**Canis lupus PSMA5 (Proteasome subunit alpha type) [E2R4H4]**

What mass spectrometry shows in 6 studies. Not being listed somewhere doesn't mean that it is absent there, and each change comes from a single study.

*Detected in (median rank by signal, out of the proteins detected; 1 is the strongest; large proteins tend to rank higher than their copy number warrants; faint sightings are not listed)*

  endothelial colony-forming cells: no. 640 of 7200 (1 study)
  mammary tumor: no. 660 of 2000 (1 study)

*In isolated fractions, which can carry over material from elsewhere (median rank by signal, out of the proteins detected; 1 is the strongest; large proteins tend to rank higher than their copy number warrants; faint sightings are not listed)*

  jejunum, mucus: no. 390 of 3500 (1 study)
  MDCK cells, extracellular vesicles: no. 200 of 780 (1 study)
  distal colon, mucus: no. 440 of 3600 (1 study)
  dog uterine stromal cells, extracellular vesicles: no. 390 of 2200 (1 study)
  duodenum, mucus: no. 490 of 3300 (1 study)
  cerebrospinal fluid, SEC fraction 5: no. 300 of 1200 (1 study)
  ileum, mucus: no. 590 of 3100 (1 study)
  proximal colon, mucus: no. 600 of 3200 (1 study)
  cecum, mucus: no. 620 of 2700 (1 study)